# SAS10, Something about silencing protein 10, Saccharomyces cerevisiae [Q12136]

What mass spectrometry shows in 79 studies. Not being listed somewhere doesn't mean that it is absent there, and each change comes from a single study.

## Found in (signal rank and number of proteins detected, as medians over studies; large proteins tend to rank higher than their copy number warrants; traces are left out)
cultured cells  no. 1300 of 3400 (64 studies, middle half 980 to 1600)
colonies  no. 1500 of 2500 (1 study)

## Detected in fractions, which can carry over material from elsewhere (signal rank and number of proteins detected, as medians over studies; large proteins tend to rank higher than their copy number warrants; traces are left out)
cultured cells, chromatin  no. 260 of 4300 (2 studies, 160 to 360)
cultured cells, ribosomes  no. 270 of 1900 (1 study)
cultured cells, crude membranes  no. 540 of 3500 (1 study)
cultured cells, 78,000 g pellet  no. 620 of 2800 (1 study)
cultured cells, insoluble fraction  no. 660 of 2800 (1 study)
cultured cells, 24,000 g pellet  no. 820 of 3400 (1 study)
cultured cells, nucleus  no. 850 of 3400 (1 study)
cultured cells, soluble fraction  no. 800 of 2700 (1 study)

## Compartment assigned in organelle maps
nucleus  yeast cells

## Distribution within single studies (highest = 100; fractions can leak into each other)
fractions of cultured cells: crude membranes 100, ER membranes, Rtn1 immunoisolation 67, whole 51, carbonate-washed membranes 21
fractions of cultured cells: 78,000 g pellet 100, 24,000 g pellet 84, 1,000 g pellet 63, 12,000 g pellet 59, down to cytosol 39

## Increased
Saccharomyces cerevisiae cells; 2 h recovery vs YPE growth, wild type: 1.6-fold (n=3)

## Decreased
wild-type Saccharomyces cerevisiae cells grown in SCD medium; tunicamycin (4 h) vs untreated: 2.4-fold (n=4)
wild-type Saccharomyces cerevisiae cells grown in SCD medium; rpn4 deletion vs wild type, both untreated: 1.7-fold (n=4)
wild-type Saccharomyces cerevisiae cells grown in SCD medium; tunicamycin (4 h) vs untreated, in rpn4 deletion cells: 1.6-fold (n=4)
soluble fraction of Saccharomyces cerevisiae cultures; 37 °C for 30 min then recovery at 25 °C vs 25 °C: 2-fold (n=3)
soluble fraction of Saccharomyces cerevisiae cultures; 42 °C for 30 min then recovery at 25 °C vs 25 °C: 1.7-fold (n=3)
Saccharomyces cerevisiae chemostat cultures at dilution rate 0.2 per hour; nitrogen limitation (C/N 50) vs carbon limitation: 1.4-fold (n=2)
Saccharomyces cerevisiae cells grown in synthetic complete glucose medium; ups1Δ vs wild type: 1.6-fold (n=4)
chromatin fraction of alpha-factor G1-arrested Saccharomyces cerevisiae cells; Zeocin vs untreated, in wild-type cells: 2.1-fold (n=3)
Saccharomyces cerevisiae cells; 42 °C for 60 min vs 25 °C, Hsf1-depleted Msn2/4-deleted cells: 2.9-fold (n=3)
Saccharomyces cerevisiae anchor-away strain cells; 42 °C for 30 min vs 25 °C, Hsf1-depleted Msn2/4-deleted cells: 1.7-fold (n=3)
Saccharomyces cerevisiae anchor-away strain cells; Hsf1 depletion with Msn2/Msn4 deletion vs control strain, at 42 °C for 30 min: 1.6-fold (n=3)
clarified lysate of Saccharomyces cerevisiae BY4742 cells from log-phase culture; desiccated and rehydrated soluble fraction vs total lysate: 1.9-fold (n=3)
Saccharomyces cerevisiae cells; ethanol vs glucose as carbon source, wild type: 1.8-fold (n=4)

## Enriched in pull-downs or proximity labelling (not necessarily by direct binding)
anti-GFP pull-downs from rapamycin-treated Saccharomyces cerevisiae cells; eGFP-Atg8 pull-down (wild-type Ede1) vs untagged control: 9.9-fold (n=4)
anti-GFP pull-downs from rapamycin-treated Saccharomyces cerevisiae cells; eGFP-Atg8 pull-down (Ede1 AIM mutant) vs untagged control: 15-fold (n=4)
anti-GFP pull-downs from rapamycin-treated Saccharomyces cerevisiae cells; eGFP-Atg8 pull-down vs untagged control: 24-fold (n=4)
GFP-Trap pull-downs from baker's yeast cells; Pwp2-GFP pull-down vs GFP alone, both with empty vector: 17-fold (n=4)
GFP-Trap pull-downs from baker's yeast cells; Pwp2-GFP pull-down vs GFP alone, both with b2-DHFR clogger induced: 8.8-fold (n=4)
GFP-Trap pull-downs from baker's yeast cells; Utp18-GFP pull-down vs GFP alone, both with empty vector: 17-fold (n=4)
GFP-Trap pull-downs from baker's yeast cells; Utp18-GFP pull-down vs GFP alone, both with b2-DHFR clogger induced: 7.6-fold (n=4)
streptavidin pull-downs from biotin-labelled Saccharomyces cerevisiae cells treated with rapamycin (200 ng/ml, 30 min); TurboID-V5-Rts3 vs TurboID-V5-Envy: 3.7-fold (n=3)
streptavidin pull-downs from biotin-labelled Saccharomyces cerevisiae cells treated with rapamycin (200 ng/ml, 30 min); TurboID-V5-Rts3 vs NLS-TurboID-V5-Envy: 2.7-fold (n=3)
anti-HA immunoprecipitates from isolated mitochondria of Saccharomyces cerevisiae; Aim11-HA pull-down vs empty vector: quantified only in Aim11-HA (n=2)

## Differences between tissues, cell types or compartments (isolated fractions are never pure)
high-speed sedimentation fractions of cross-linked lysate of Saccharomyces cerevisiae cells expressing Myc-tagged Tpk3; pellet vs supernatant fraction, unstressed: quantified only in pellet unstressed (n=3)
Saccharomyces cerevisiae cells expressing Elo3 bait grown in SCD complete medium; Elo3-isolated ER membranes vs whole cell lysate: 2.9-fold lower (n=3)
Saccharomyces cerevisiae cells expressing Rtn1 bait grown in SCD complete medium; Rtn1-isolated ER membranes vs whole cell lysate: 4.5-fold lower (n=3)

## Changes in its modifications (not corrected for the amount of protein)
S314 phosphorylation (Q12136): Saccharomyces cerevisiae cells grown in synthetic dextrose complete medium; rapamycin for 1 h vs untreated, in npr1 deletion cells: 1.6-fold lower (n=3)
S314 phosphorylation (Q12136): Saccharomyces cerevisiae BY4741 cells; starvation vs exponential growth: 5.4-fold lower (n=2)
S316 phosphorylation (Q12136): Saccharomyces cerevisiae BY4741 cells; starvation vs exponential growth: 1.9-fold lower (n=2)
S336 phosphorylation (Q12136): Saccharomyces cerevisiae cells grown in SD medium; 8 days of starvation vs exponential growth, both untreated: 2.4-fold lower (n=3)
S336 phosphorylation (Q12136): Saccharomyces cerevisiae BY4741 cells; starvation vs exponential growth: 2.7-fold lower (n=2)
S339 phosphorylation (Q12136): Saccharomyces cerevisiae cells grown in synthetic dextrose complete medium; rapamycin for 1 h vs untreated, in npr1 deletion cells: 2.8-fold lower (n=3)
S339 phosphorylation (Q12136): Saccharomyces cerevisiae cells grown in SD medium; 8 days of starvation vs exponential growth, both untreated: 2.9-fold lower (n=3)
S339 phosphorylation (Q12136): Saccharomyces cerevisiae wild-type cells grown in synthetic dextrose complete medium; nitrogen starvation vs exponential growth, wild type: 1.6-fold lower (n=6)
S339 phosphorylation (Q12136): Saccharomyces cerevisiae BY4741 cells; starvation vs exponential growth: 3.8-fold lower (n=2)
S477 phosphorylation (Q12136): Saccharomyces cerevisiae BY4741 cells; starvation vs exponential growth: 2.6-fold lower (n=2)
S485 phosphorylation (Q12136): Saccharomyces cerevisiae wild-type cells grown in synthetic dextrose complete medium; nitrogen starvation vs exponential growth, wild type: 2.1-fold lower (n=6)
S485 phosphorylation (Q12136): Saccharomyces cerevisiae BY4741 cells; starvation vs exponential growth: 2-fold higher (n=2)
T488 phosphorylation (Q12136): Saccharomyces cerevisiae wild-type cells grown in synthetic dextrose complete medium; nitrogen starvation vs exponential growth, wild type: 2.3-fold lower (n=6)